== High-fat versus control diet: lipids in mouse dorsal root ganglia at 16 weeks ==

Male C57BL/6 mice were fed either a 60% fat diet or a 10% fat control diet from 5 weeks of age. Dorsal root ganglia were collected at 16 weeks and profiled by negative-ion reversed-phase lipidomics. A long-term high-fat diet causes obesity and prediabetes in mice and is used to model the peripheral neuropathy that accompanies metabolic disease.

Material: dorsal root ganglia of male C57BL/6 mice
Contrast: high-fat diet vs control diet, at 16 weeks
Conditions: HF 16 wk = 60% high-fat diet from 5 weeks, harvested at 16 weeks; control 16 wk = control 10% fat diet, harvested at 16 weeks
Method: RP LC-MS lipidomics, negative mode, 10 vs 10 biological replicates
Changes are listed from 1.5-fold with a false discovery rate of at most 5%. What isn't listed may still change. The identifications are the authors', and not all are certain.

Of 318 compounds compared, 1 was higher and 1 lower in “HF 16 wk” than in “control 16 wk”.

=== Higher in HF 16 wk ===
PG 40:8; 1.5x, 10/10 agree

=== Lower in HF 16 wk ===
FA 22:3; 1.7x, 10/10 agree

Among the species passing the test, the highly unsaturated phosphatidylglycerol PG 40:8 is higher on the high-fat diet (1.5-fold) and the free fatty acid FA 22:3 is lower (1.7-fold).